## Library-matched metabolites in refuse from Trachymyrmex septentrionalis fungus-growing ant colonies

Trachymyrmex septentrionalis is a North American fungus-growing ant that cultivates a fungal garden on collected plant material. Workers carry spent garden substrate and other waste out to a refuse pile, the 'trash'. In this study the colonies were provided with corn flour, and trash material was extracted with dichloromethane–methanol and analysed by reversed-phase LC-MS/MS, with compounds named by matching fragment spectra to reference libraries.

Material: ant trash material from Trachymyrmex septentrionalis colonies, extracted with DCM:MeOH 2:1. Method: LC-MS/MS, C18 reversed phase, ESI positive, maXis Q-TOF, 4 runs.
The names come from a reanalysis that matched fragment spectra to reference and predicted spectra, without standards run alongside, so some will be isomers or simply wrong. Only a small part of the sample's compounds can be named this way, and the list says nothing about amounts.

- 2-Amino-3H-phenoxazin-3-one [found in 4 of 4 runs]
- Dicoumaroylspermidine [found in 3 of 4 runs]
- Lumichrome [found in 3 of 4 runs]
- Citrinin [found in 2 of 4 runs]
- Quinolactacin A [found in 2 of 4 runs]

Citrinin and quinolactacin A are secondary metabolites typical of Penicillium-type fungi, which fits refuse colonised by fungi other than the cultivar. Dicoumaroylspermidine is a plant hydroxycinnamic acid amide and may come from the corn substrate. All names are putative library matches, not confirmed with standards.